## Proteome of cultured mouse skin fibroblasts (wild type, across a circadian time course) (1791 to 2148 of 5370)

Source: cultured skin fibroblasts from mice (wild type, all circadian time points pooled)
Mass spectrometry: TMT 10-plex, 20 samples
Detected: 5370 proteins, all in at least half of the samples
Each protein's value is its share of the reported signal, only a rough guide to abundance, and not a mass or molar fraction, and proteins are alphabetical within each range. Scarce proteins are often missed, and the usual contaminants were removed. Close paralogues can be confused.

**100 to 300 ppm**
Gene,Protein name
Abcc1,Multidrug resistance-associated protein 1
Adamtsl4,ADAMTS-like protein 4
Adpgk,ADP-dependent glucokinase
Afg2a,ATPase family gene 2 protein homolog A
Aldh3a1,"Aldehyde dehydrogenase, dimeric NADP-preferring"
Aox3,Aldehyde oxidase 3
Arl2,ADP-ribosylation factor-like protein 2
Arpc5l,Actin-related protein 2/3 complex subunit 5-like protein
Atad3a,ATPase family AAA domain-containing protein 3A
Atp5f1e,"ATP synthase F(1) complex subunit epsilon, mitochondrial"
Atrx,Transcriptional regulator ATRX
Bag2,BAG family molecular chaperone regulator 2
Bola2,BolA-like protein 2
Cab39,Calcium-binding protein 39
Ccdc47,PAT complex subunit CCDC47
Ccs,Copper chaperone for superoxide dismutase
Cdk1,Cyclin-dependent kinase 1
Chmp5,Charged multivesicular body protein 5
Cirbp,Cold-inducible RNA-binding protein
Clasp1,CLIP-associating protein 1
Cmpk2,"UMP-CMP kinase 2, mitochondrial"
Cops6,COP9 signalosome complex subunit 6
Cops8,COP9 signalosome complex subunit 8
Cpe,Carboxypeptidase E
Cpped1,Serine/threonine-protein phosphatase CPPED1
Csnk2b,Casein kinase II subunit beta
Cst3,Cystatin-C
Ctsk,Cathepsin K
Dcps,m7GpppX diphosphatase
Diaph2,Protein diaphanous homolog 2
Dnajb1,DnaJ homolog subfamily B member 1
Dnajb11,DnaJ homolog subfamily B member 11
Eif2ak2,"Interferon-induced, double-stranded RNA-activated protein kinase"
Eif4e,Eukaryotic translation initiation factor 4E
Enah,Protein enabled homolog
Ergic1,Endoplasmic reticulum-Golgi intermediate compartment protein 1
Fam98b,Protein FAM98B
Fen1,Flap endonuclease 1
Fndc3a,Fibronectin type-III domain-containing protein 3A
Fzd2,Frizzled-2
Gbp7,Guanylate-binding protein 7
Ggct,Gamma-glutamylcyclotransferase
Golim4,Golgi integral membrane protein 4
Gpsm1,G-protein-signaling modulator 1
Gstm5,Glutathione S-transferase Mu 5
H1-5,Histone H1.5
Hdhd2,Haloacid dehalogenase-like hydrolase domain-containing protein 2
Heatr1,HEAT repeat containing 1
Hibch,"3-hydroxyisobutyryl-CoA hydrolase, mitochondrial"
Hmgb3,High mobility group protein B3
Hmgcl,"Hydroxymethylglutaryl-CoA lyase, mitochondrial"
Idh3g,"Isocitrate dehydrogenase [NAD] subunit gamma 1, mitochondrial"
Ifitm3,Interferon-induced transmembrane protein 3
Igfbp4,Insulin-like growth factor-binding protein 4
Irgm2,Immunity-related GTPase family M protein 2
Isyna1,Inositol-3-phosphate synthase 1
Lmnb2,Lamin-B2
Lsm8,U6 snRNA-associated Sm-like protein LSm8
Maged1,Melanoma-associated antigen D1
Maged2,Maged2 protein
Mfap1,Microfibrillar-associated protein 1
Mrpl12,Large ribosomal subunit protein bL12m
Msh2,DNA mismatch repair protein Msh2
Nbas,Protein Nbas
Ncstn,Nicastrin
Ndufb10,NADH dehydrogenase [ubiquinone] 1 beta subcomplex subunit 10
Ndufs4,"NADH dehydrogenase [ubiquinone] iron-sulfur protein 4, mitochondrial"
Nedd4l,E3 ubiquitin-protein ligase NEDD4-like
Nras,GTPase NRas
Nsdhl,"Sterol-4-alpha-carboxylate 3-dehydrogenase, decarboxylating"
Nup54,Nuclear pore complex protein Nup54
Pccb,"Propionyl-CoA carboxylase beta chain, mitochondrial"
Pdcd6,Programmed cell death protein 6
Phf5a,PHD finger-like domain-containing protein 5A
Pik3r4,Phosphoinositide 3-kinase regulatory subunit 4
Plrg1,Pleiotropic regulator 1
Pmm2,Phosphomannomutase 2
Ppm1a,Protein phosphatase 1A
Ppp3ca,Protein phosphatase 3 catalytic subunit alpha
Ppp6r3,Serine/threonine-protein phosphatase 6 regulatory subunit 3
Psph,Phosphoserine phosphatase
Rap1gds1,Rap1 GTPase-GDP dissociation stimulator 1
Rpa1,Replication protein A 70 kDa DNA-binding subunit
Rps26,Small ribosomal subunit protein eS26
Rufy1,RUN and FYVE domain-containing protein 1
Sdf2l1,Stromal cell-derived factor 2-like protein 1
Sec24b,Protein Sec24b
Sec61b,Protein transport protein Sec61 subunit beta
Sel1l,Protein sel-1 homolog 1
Sf3b6,Splicing factor 3B subunit 6
Skic2,Superkiller complex protein 2
Slc12a4,Solute carrier family 12 member 4
Slc39a7,Zinc transporter SLC39A7
Smad2,Mothers against decapentaplegic homolog 2
Snrpg,Small nuclear ribonucleoprotein G
Sp100,Nuclear autoantigen Sp-100
Ssr3,Translocon-associated protein subunit gamma
Stat6,Signal transducer and transcription activator 6
Sting1,Stimulator of interferon genes protein
Stt3b,Dolichyl-diphosphooligosaccharide--protein glycosyltransferase subunit STT3B
Supt5h,Transcription elongation factor SPT5
Tbc1d15,TBC1 domain family member 15
Thoc3,THO complex subunit 3
Timm8a1,Mitochondrial import inner membrane translocase subunit Tim8 A
Tor1b,Torsin-1B
Tor3a,Torsin-3A
Trim47,E3 ubiquitin-protein ligase TRIM47
Trip11,Protein Trip11
Txlna,Alpha-taxilin
Uqcrq,Cytochrome b-c1 complex subunit 8
Washc5,WASH complex subunit 5
Xpnpep2,Xaa-Pro aminopeptidase 2
Xpo7,Exportin-7
Xrcc6,X-ray repair cross-complementing protein 6
Ylpm1,YLP motif-containing protein 1
Zfr,Zinc finger RNA-binding protein

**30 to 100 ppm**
Gene name,Description
Abcf2,ATP-binding cassette sub-family F member 2
Acsl5,Long-chain-fatty-acid--CoA ligase 5
Acss2,"Acetyl-coenzyme A synthetase, cytoplasmic"
Actl6a,Actin-like protein 6A
Acy1,Aminoacylase-1
Acyp2,Acylphosphatase-2
Adam10,Disintegrin and metalloproteinase domain-containing protein 10
Ado,2-aminoethanethiol dioxygenase
Agfg1,Arf-GAP domain and FG repeat-containing protein 1
Ago2,Protein argonaute-2
Akap8,A-kinase anchor protein 8
Alad,Delta-aminolevulinic acid dehydratase
Ascc3,Activating signal cointegrator 1 complex subunit 3
Atad1,Outer mitochondrial transmembrane helix translocase
Atg3,Ubiquitin-like-conjugating enzyme ATG3
Atp6v1g1,V-type proton ATPase subunit G 1
Atxn2,Ataxin-2
Bag1,BAG family molecular chaperone regulator 1
Brox,BRO1 domain-containing protein BROX
Bst2,Bone marrow stromal antigen 2
Cacna2d1,Voltage-dependent calcium channel subunit alpha-2/delta-1
Cavin3,Caveolae-associated protein 3
Ccdc50,Coiled-coil domain-containing protein 50
Ccn3,CCN family member 3
Cd47,Leukocyte surface antigen CD47
Cdh11,Cadherin-11
Cdk5rap3,CDK5 regulatory subunit-associated protein 3
Cdkn1b,Cyclin-dependent kinase inhibitor 1B
Cert1,Ceramide transfer protein
Chchd6,MICOS complex subunit Mic25
Chd2,Chromodomain-helicase-DNA-binding protein 2
Clasp2,CLIP-associating protein 2
Clip1,CAP-Gly domain-containing linker protein 1
Clpp,"ATP-dependent Clp protease proteolytic subunit, mitochondrial"
Clptm1,Putative lipid scramblase CLPTM1
Clpx,"ATP-dependent clpX-like chaperone, mitochondrial"
Cnn1,Calponin-1
Coa7,Cytochrome c oxidase assembly factor 7
Copg2,Coatomer subunit gamma-2
Cpsf7,Cleavage and polyadenylation specificity factor subunit 7
Cr1l,Complement component receptor 1-like protein
Csrp2,Cysteine and glycine-rich protein 2
Cul2,Cullin-2
Cul5,Cullin-5
Cyrib,CYFIP-related Rac1 interactor B
Dab2,Disabled homolog 2
Dhfr,Dihydrofolate reductase
Dhrs7,Dehydrogenase/reductase SDR family member 7
Dhx30,ATP-dependent RNA helicase DHX30
Dnajc2,DnaJ homolog subfamily C member 2
Dnajc7,DnaJ homolog subfamily C member 7
Dnajc9,DnaJ homolog subfamily C member 9
Dock11,Dedicator of cytokinesis protein 11
Dpf2,Zinc finger protein ubi-d4
Dync2h1,Cytoplasmic dynein 2 heavy chain 1
Eci2,Enoyl-CoA delta isomerase 2
Eef1e1,Eukaryotic translation elongation factor 1 epsilon-1
Emc8,ER membrane protein complex subunit 8
Eml2,Echinoderm microtubule-associated protein-like 2
Eml4,Echinoderm microtubule-associated protein-like 4
Erbin,Erbin
Fads2,Acyl-CoA 6-desaturase
Faf2,FAS-associated factor 2
Fbn2,Fibrillin-2
Fnta,Protein farnesyltransferase/geranylgeranyltransferase type-1 subunit alpha
Fxr2,RNA-binding protein FXR2
Gak,Cyclin-G-associated kinase
Get3,ATPase GET3
Gfus,GDP-L-fucose synthase
Ggcx,Vitamin K-dependent gamma-carboxylase
Git1,ARF GTPase-activating protein GIT1
Gla,Alpha-galactosidase A
Gmppa,Mannose-1-phosphate guanylyltransferase regulatory subunit alpha
Gmppb,Mannose-1-phosphate guanylyltransferase catalytic subunit beta
Gpx8,Probable glutathione peroxidase 8
Gtpbp1,GTP-binding protein 1
H1-2,Histone H1.2
Hbs1l,HBS1-like protein
Hectd1,E3 ubiquitin-protein ligase HECTD1
Hmgcs1,"Hydroxymethylglutaryl-CoA synthase, cytoplasmic"
Hsd17b11,Estradiol 17-beta-dehydrogenase 11
Htatip2,Protein HTATIP2
Ifi30,Gamma-interferon-inducible lysosomal thiol reductase
Inppl1,"Phosphatidylinositol 3,4,5-trisphosphate 5-phosphatase 2"
Iqsec1,IQ motif and SEC7 domain-containing protein 1
Ist1,IST1 homolog
Kdm1a,Lysine-specific histone demethylase 1A
Kdsr,3-ketodihydrosphingosine reductase
Kif2a,Kinesin-like protein KIF2A
Kif3b,Kinesin-like protein KIF3B
Klhl22,Kelch-like protein 22
Lama4,Laminin subunit alpha-4
Larp4,La-related protein 4
Lcmt1,Leucine carboxyl methyltransferase 1
Lemd2,LEM domain-containing protein 2
Lsm6,U6 snRNA-associated Sm-like protein LSm6
Ltbp3,Latent-transforming growth factor beta-binding protein 3
Lxn,Latexin
Macroh2a1,Core histone macro-H2A.1
Magi1,"Membrane-associated guanylate kinase, WW and PDZ domain-containing protein 1"
Magt1,Dolichyl-diphosphooligosaccharide--protein glycosyltransferase subunit MAGT1
Manba,Beta-mannosidase
Map2k3,Dual specificity mitogen-activated protein kinase kinase 3
Mccc2,"Methylcrotonoyl-CoA carboxylase beta chain, mitochondrial"
Me2,"NAD-dependent malic enzyme, mitochondrial"
Mfsd10,Major facilitator superfamily domain-containing protein 10
Mms19,MMS19 nucleotide excision repair protein homolog
Mmtag2,Multiple myeloma tumor-associated protein 2 homolog
Mrps23,Small ribosomal subunit protein mS23
Mta1,Metastasis-associated protein MTA1
Mtch1,Mitochondrial carrier homolog 1
Mtco2,Cytochrome c oxidase subunit 2
Mtrex,Exosome RNA helicase MTR4
Mtx1,Metaxin-1
Mvk,Mevalonate kinase
Myadm,Myeloid-associated differentiation marker
Myh14,Myosin-14
Myo1b,Unconventional myosin-Ib
Myo1d,Unconventional myosin-Id
Naa25,"N-alpha-acetyltransferase 25, NatB auxiliary subunit"
Nagk,N-acetyl-D-glucosamine kinase
Naxd,ATP-dependent (S)-NAD(P)H-hydrate dehydratase
Ncapg,Protein Ncapg
Ncln,BOS complex subunit NCLN
Ndufa13,NADH dehydrogenase [ubiquinone] 1 alpha subcomplex subunit 13
Ndufa2,NADH dehydrogenase [ubiquinone] 1 alpha subcomplex subunit 2
Ndufa7,NADH dehydrogenase [ubiquinone] 1 alpha subcomplex subunit 7
Ndufa8,NADH dehydrogenase [ubiquinone] 1 alpha subcomplex subunit 8
Ndufs2,"NADH dehydrogenase [ubiquinone] iron-sulfur protein 2, mitochondrial"
Ndufs7,"NADH dehydrogenase [ubiquinone] iron-sulfur protein 7, mitochondrial"
Nedd8,Ubiquitin-like protein NEDD8
Nfkb2,Nuclear factor NF-kappa-B p100 subunit
Nipsnap2,Protein NipSnap homolog 2
Nqo2,Ribosyldihydronicotinamide dehydrogenase [quinone]
Nrp1,Neuropilin-1
Nub1,NEDD8 ultimate buster 1
Nudt3,Diphosphoinositol polyphosphate phosphohydrolase 1
Nufip2,FMR1-interacting protein NUFIP2
Nup160,Nuclear pore complex protein Nup160
Pals2,Protein PALS2
Papss1,Bifunctional 3'-phosphoadenosine 5'-phosphosulfate synthase 1
Parn,Poly(A)-specific ribonuclease PARN
Pcca,"Propionyl-CoA carboxylase alpha chain, mitochondrial"
Pdcd10,Programmed cell death protein 10
Pelp1,"Proline-, glutamic acid- and leucine-rich protein 1"
Pes1,Pescadillo homolog
Pex5,Peroxisomal targeting signal 1 receptor
Phlda3,Pleckstrin homology-like domain family A member 3
Pin1,Peptidyl-prolyl cis-trans isomerase NIMA-interacting 1
Pip4k2b,Phosphatidylinositol 5-phosphate 4-kinase type-2 beta
Plin2,Perilipin-2
Plscr1,Phospholipid scramblase 1
Plxna1,Plexin-A1
Poglut1,Protein O-glucosyltransferase 1
Poglut3,Protein O-glucosyltransferase 3
Pon3,Serum paraoxonase/lactonase 3
Ppp1r14b,Protein phosphatase 1 regulatory subunit 14B
Ppp6c,Serine/threonine-protein phosphatase 6 catalytic subunit
Pqbp1,Polyglutamine-binding protein 1
Prorsd1,Prolyl-tRNA synthetase associated domain-containing protein 1
Prpsap1,Phosphoribosyl pyrophosphate synthase-associated protein 1
Psme3,Proteasome activator complex subunit 3
Psme3ip1,PSME3-interacting protein
Ptgr3,Prostaglandin reductase-3
Ptpra,Receptor-type tyrosine-protein phosphatase alpha
Ptrh2,"Peptidyl-tRNA hydrolase 2, mitochondrial"
Pycr3,Pyrroline-5-carboxylate reductase 3
Pym1,Partner of Y14 and mago
Q8C3W1,Uncharacterized protein C1orf198 homolog
Rab4b,Ras-related protein Rab-4B
Rabggta,Geranylgeranyl transferase type-2 subunit alpha
Rbbp9,Serine hydrolase RBBP9
Rbfox2/Rbfox1/Rbfox3,RNA binding protein fox-1 homolog 2
Rheb,GTP-binding protein Rheb
Rhoc,Rho-related GTP-binding protein RhoC
Ripk1,Receptor-interacting serine/threonine-protein kinase 1
Rnmt,mRNA cap guanine-N(7) methyltransferase
Rpap3,RNA polymerase II-associated protein 3
Rpl15,Large ribosomal subunit protein eL15
Rpl35,Large ribosomal subunit protein uL29
Rpl36,Large ribosomal subunit protein eL36
Rpl36a,Large ribosomal subunit protein eL42
Rprd1b,Regulation of nuclear pre-mRNA domain-containing protein 1B
Rwdd1,RWD domain-containing protein 1
Scaf11,Protein Scaf11
Scyl1,N-terminal kinase-like protein
Sec23b,Protein transport protein Sec23B
Sec62,Translocation protein SEC62
Setd3,Actin-histidine N-methyltransferase
Sfr1,Swi5-dependent recombination DNA repair protein 1 homolog
Slc38a10,Solute carrier family 38 member 10
Sltm,SAFB-like transcription modulator
Smad4,Mothers against decapentaplegic homolog 4
Smarcb1,SWI/SNF-related matrix-associated actin-dependent regulator of chromatin subfamily B member 1
Smarce1,SWI/SNF-related matrix-associated actin-dependent regulator of chromatin subfamily E member 1
Spcs2,Signal peptidase complex subunit 2
Src,Proto-oncogene tyrosine-protein kinase Src
Srsf9,Serine/arginine-rich splicing factor 9
Stmn2,Stathmin-2
Stom,Stomatin
Stx7,Syntaxin-7
Sun2,SUN domain-containing protein 2
Supt6h,Transcription elongation factor SPT6
Surf6,Surfeit locus protein 6
Tbc1d9b,TBC1 domain family member 9B
Tfpi,Tissue factor pathway inhibitor
Tgfb1i1,Transforming growth factor beta-1-induced transcript 1 protein
Tgfbr3,Transforming growth factor beta receptor type 3
Thumpd1,THUMP domain-containing protein 1
Tial1,Nucleolysin TIAR
Timm13,Mitochondrial import inner membrane translocase subunit Tim13
Tiprl,TIP41-like protein
Tmed7,Protein Tmed7
Tmem214,Transmembrane protein 214
Tmem33,Transmembrane protein 33
Tmlhe,"Trimethyllysine dioxygenase, mitochondrial"
Tmtc3,Protein O-mannosyl-transferase TMTC3
Tnpo3,Transportin-3
Tpd52,Tumor protein D52
Tra2a,Transformer-2 protein homolog alpha
Tradd,Tumor necrosis factor receptor type 1-associated DEATH domain protein
Trio,Triple functional domain protein
Tsfm,"Elongation factor Ts, mitochondrial"
Ttc1,Tetratricopeptide repeat protein 1
Tuba4a,Tubulin alpha-4A chain
Txn2,"Thioredoxin, mitochondrial"
U2af1,Splicing factor U2AF 35 kDa subunit
Ube2r2,Ubiquitin-conjugating enzyme E2 R2
Ubqln1,Ubiquilin-1
Uchl5,Ubiquitin carboxyl-terminal hydrolase isozyme L5
Ufd1,Ubiquitin recognition factor in ER-associated degradation protein 1
Ufl1,E3 UFM1-protein ligase 1
Usp4,Ubiquitin carboxyl-terminal hydrolase 4
Vps26a,Vacuolar protein sorting-associated protein 26A
Washc4,WASH complex subunit 4
Wasl,Actin nucleation-promoting factor WASL
Wdr12,Ribosome biogenesis protein WDR12
Wdr3,WD repeat-containing protein 3
Ybx3,Y-box-binding protein 3
Zc3h14,Zinc finger CCCH domain-containing protein 14
Zc3h18,Zinc finger CCCH domain-containing protein 18
Znf207,BUB3-interacting and GLEBS motif-containing protein ZNF207